Homo sapiens Bone morphogenetic protein receptor type-1A (BMPR1A)

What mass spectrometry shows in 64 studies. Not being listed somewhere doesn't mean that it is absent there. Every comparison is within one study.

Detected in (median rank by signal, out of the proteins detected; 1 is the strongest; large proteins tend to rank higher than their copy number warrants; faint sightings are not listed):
• MelJuSo cells  rank 3000 of 6700 (1 study)
• Ewing sarcoma cells  rank 3500 of 7300 (1 study)
• A673 cells  rank 3300 of 6300 (1 study)
• COR-L24 cells  rank 4200 of 8500 (1 study)
• IMR-90 cells  rank 4100 of 7500 (1 study)
• A549 cells  rank 4500 of 8600 (2 studies, 4100 to 5000)
• BT-549 cells  rank 4400 of 7500 (1 study)
• iPSC-derived cardiomyocytes  rank 5300 of 11000 (1 study)
• Flp-In 293 cells  rank 4500 of 7700 (1 study)
• LM2 cells  rank 4400 of 7400 (1 study)
• embryoid bodies  rank 5400 of 9500 (1 study)
• NB1 cells  rank 4500 of 6700 (1 study)
• HAP1 cells  rank 4700 of 7100 (3 studies, 4300 to 4800)
• embryonic stem cells  rank 5100 of 8000 (2 studies, 3900 to 6200)
• thoracic aorta  rank 4700 of 6800 (1 study)
• OV231 cells  rank 5000 of 7200 (1 study)
• induced pluripotent stem cells  rank 5400 of 8000 (5 studies, 5100 to 5500)
• HT-1080 cells  rank 5500 of 8200 (1 study)
• MAST109 cells  rank 6000 of 8700 (1 study)
• Huh7 cells  rank 7200 of 11000 (1 study)

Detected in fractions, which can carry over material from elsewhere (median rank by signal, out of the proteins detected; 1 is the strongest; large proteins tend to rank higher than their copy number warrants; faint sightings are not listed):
• HEK293T cells, lysosomes  rank 290 of 2700 (1 study)
• T128 cells, cell surface  rank 460 of 2800 (1 study)
• A549 cells, late endosomes (Homo sapiens with Influenza A virus)  rank 1700 of 7200 (1 study)
• A549 cells, early endosomes (Homo sapiens with Influenza A virus)  rank 1700 of 7400 (1 study)

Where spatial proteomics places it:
• plasma membrane  HEK293 cells, U2OS cells, iNeurons
• endoplasmic reticulum, including peroxisome (UniProt gives cell membrane and cell surface)  HCC827 cells, NCI-H322 cells

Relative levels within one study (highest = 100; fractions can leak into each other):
• BT-549 cells 100, HCC1187 cells 37, HCC1569 cells 30, HCC1954 cells 28, down to MCF7 cells 20
• BT-549 cells 100, MDA-MB-231 cells 51, SUM185PE cells 48, HCC2157 cells 46, down to MDA-MB-453 cells 33
• SEM cells cell surface 100, EBV B lymphoblastoid cells cell surface 35, KOPN-8 cells cell surface 27
• COG-LL-317 cells 100, SEM cells 97, TANOUE cells 89, MN-60 cells 85, down to SUP-B15 cells 17
• COR-L24 cells 100, TT cells 2, KYSE-270 cells 2
• fractions of MDA-MB-231 cells: small extracellular vesicles 100, blebbisomes 48, motile vesicles 31, large extracellular vesicles 18

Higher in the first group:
• cultured human cells (FamB set) | Torin plus ATR inhibitor vs Torin alone | 1.4x (n=4)
• human Hap1 cells | chloroquine vs untreated | 2.4x (n=2)
• human Hap1 cells | chloroquine vs untreated, both DDI2 knockout | 2.6x (n=2)
• human Huh7 hepatoma cells | 1 mM FAC vs untreated | 1.6x (n=4)
• human Huh7 hepatoma cells | 10 mM FAC vs untreated | 2.6x (n=4)
• human Huh7 hepatoma cells | 1 mM FAC with copper vs untreated | 1.8x (n=4)
• human Huh7 hepatoma cells | 10 mM FAC with copper vs untreated | 2.6x (n=4)
• human K029A melanoma cells | chronic BRAF-inhibitor resistant vs parental, both DMSO-treated | 1.5x (n=3)
• chronically BRAF-inhibitor adapted human K029A melanoma cells | pitavastatin (24 h) vs DMSO, in LacZ-expressing cells | 1.3x (n=3)
• lysosomes isolated by Lyso-IP from human K562 CRISPRi cells (total lysosomal extract) | MYLIP knockdown vs non-targeting control | 1.9x (n=3)
• lysosomes isolated by Lyso-IP from human K562 CRISPRi cells (total lysosomal extract) | ATP6V1E1 knockdown vs non-targeting control | 2.3x (n=3)
• human MDA-MB-231 breast cancer cells | PLXNB2 siRNA knockdown vs control siRNA, both as clusters | 1.8x (n=3)
• human OCI-Ly18 diffuse large B cell lymphoma cells | EZH2 inhibitor vs DMSO | 2x (n=4)
• human OCI-Ly18 diffuse large B cell lymphoma cells | DOT1L inhibitor plus EZH2 inhibitor vs DMSO | 1.6x (n=4)
• human SH-SY5Y neuroblastoma cells | differentiation for 10 days vs undifferentiated, wild type | 1.5x (n=3)
• human TOV-112D ovarian cancer cells treated with transfection reagent | tRNALeu(TAA) transfection vs no tRNA, both with 100 nM camptothecin | 2.1x (n=3)

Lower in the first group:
• human A375 melanoma cells | gemcitabine (20 nM, 24 h) vs untreated | 1.6x (n=3)
• human gingival fibroblasts cultured in vitro | HSV-1 infection 36 h vs 0 h | 1.7x (n=3)
• human gingival fibroblasts cultured in vitro | HSV-1 infection 48 h vs 0 h | 1.5x (n=3)
• human gingival fibroblasts cultured in vitro | HSV-1 infection 72 h vs 0 h | 1.5x (n=3)
• human HCT116 cells with auxin-inducible degron-tagged UPF1 | auxin-induced UPF1 depletion (24 h) vs DMSO | 1.8x (n=4)
• human HEK293 cells | COX6B1 knockout vs wild type | quantified only in Wild type (n=3)
• human HEK293 cells | ATP5F1B knockout vs wild type | 2.6x (n=3)
• human HEK293 wild-type cells | hypoxia (1% O2, 1 week) vs normoxia (21% O2) | 1.9x (n=3)
• human HEK cells with inducible His-tagged SPG7 | doxycycline-induced SPG7 E409Q vs uninduced (DMSO) | 1.6x (n=5)
• extracellular vesicles from human HEK-293T cells | TSPAN2 overexpression vs CD63 overexpression | 2.5x (n=3)
• human HepG2 hepatoma cells | acetaminophen plus interleukin-6 vs interleukin-6 alone | 2.5x (n=3)
• human HepG2 hepatoma cells | acetaminophen vs DMSO vehicle | 2.2x (n=3)
• human HFFF-TERT fibroblasts, cell-surface glycoprotein enrichment | vaccinia virus infection (18 h) vs mock | 2x (n=2)
• human HMC3 microglial cells | narciclasine (24 h) vs DMSO | 3.1x (n=3)
• human HT-1080 cells | NCGC-6782 (1 µM, 24 h) vs DMSO | 1.9x (n=4)
• total lysate of human IMR90 lung fibroblasts | replicative senescent vs proliferative | 1.7x (n=4)
• proliferative early-passage human IMR90 lung fibroblasts | Inflachromene (5 days) vs untreated | 2.2x (n=3)
• proliferative early-passage human IMR90 lung fibroblasts | DMAG-17 (3 days) vs untreated | 2.9x (n=3)
• proliferative early-passage human IMR90 lung fibroblasts | hydrogen peroxide (2 h, lysed 24 h later) vs untreated | 2.3x (n=3)
• induced hepatocytes differentiated from human iPSCs in culture vs human induced pluripotent stem cells | induced hepatocytes vs iPSCs, both control | quantified only in iPSC control (n=5)
• human iPSC-derived cells carrying doxycycline-inducible NGN2, cultured feeder-free | day 7 of neuronal induction vs undifferentiated iPSCs | 3.7x (n=3)
• human iPSC-derived cells carrying doxycycline-inducible NGN2, cultured feeder-free | day 14 of neuronal induction vs undifferentiated iPSCs | 2.1x (n=3)
• human induced pluripotent stem cells 201B7 vs human dermal fibroblasts HDF1388 in culture | iPSC 201B7 vs parental dermal fibroblasts | 2x (n=3)
• small extracellular vesicles from the supernatant of human iPSC-derived astrocytes | TNFα and IL-1β stimulation (14 days) vs unstimulated | 2.2x (n=5)
• human iPSC-derived endothelial cells vs human induced pluripotent stem cells | iPSC-derived endothelial cells (day 21) vs undifferentiated iPSCs | quantified only in iPSC (n=3)
• human KOLF2.1J iPSCs differentiated into neurons in culture | day 3 of neuronal differentiation vs undifferentiated iPSCs | 1.6x (n=5)
• human MCF7 breast cancer cells | tamoxifen-resistant (TAMR) cells with 4-hydroxytamoxifen vs parental cells in normal medium | 2.3x (n=3)
• human PaTu-8902 pancreatic cancer cells | 5 uM brequinar (7 days) vs DMSO | 1.8x (n=3)
• human SW1222 colorectal cancer cells | acidic pH 6.4 vs pH 7.4, both in hypoxia | 2x (n=3)

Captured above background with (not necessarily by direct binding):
• streptavidin pull-downs of surface proximity-biotinylated proteins from human BLM melanoma cells | anti-PD-L1 proximity biotinylation pull-down vs IgG1 isotype control | 3.5x (n=3)
• anti-FLAG pull-downs from human HaCaT keratinocytes expressing FLAG-tagged dengue virus envelope protein | E273T envelope pull-down vs control pull-down | quantified only in HaCaT E273T (n=3)

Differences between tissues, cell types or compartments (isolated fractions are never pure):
• extracellular vesicles from conditioned medium of human Jurkat cells | 30,000 g pellet vs 10,000 g pellet | 2x higher (n=3)
• extracellular vesicles from conditioned medium of human Jurkat cells | 100,000 g pellet vs 10,000 g pellet | 2.6x higher (n=3)
• extracellular vesicles from human MDA-MB-231 breast cancer cells | MoVes vs small EVs | 3.1x lower (n=3)